Dietary serine supplementation and liver sphingolipids in male BKS-db/db mice

Obese, diabetic BKS-db/db mice received either a control diet or a diet supplemented with serine, and their livers were profiled with a targeted sphingolipid LC-MS/MS panel. Serine palmitoyltransferase normally joins serine with palmitoyl-CoA to begin sphingolipid synthesis. When serine is scarce relative to alanine, the enzyme produces 1-deoxysphingolipids instead. These are linked to diabetic neuropathy.

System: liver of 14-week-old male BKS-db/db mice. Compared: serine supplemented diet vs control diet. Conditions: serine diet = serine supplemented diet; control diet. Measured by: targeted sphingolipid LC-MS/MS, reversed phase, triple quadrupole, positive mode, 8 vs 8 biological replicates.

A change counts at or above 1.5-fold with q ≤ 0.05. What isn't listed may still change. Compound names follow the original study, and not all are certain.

Of 43 compounds tested, none was higher and 7 lower in “serine diet” than in “control diet”.

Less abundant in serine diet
metabolite,fold
1-Deoxysphinganine,2.4x
Cer 18:0;O/23:0,2.1x
Cer 18:0;O/22:0,2x
Cer 18:0;O/20:0,2x
Cer 18:0;O/18:0,1.9x
Cer 18:0;O/24:0,1.8x
Cer 18:1;O/24:0,1.5x

Nearly all of the species that fall are 1-deoxy sphingolipids: 1-deoxysphinganine and several 1-deoxy(dihydro)ceramides. This matches serine outcompeting alanine at serine palmitoyltransferase.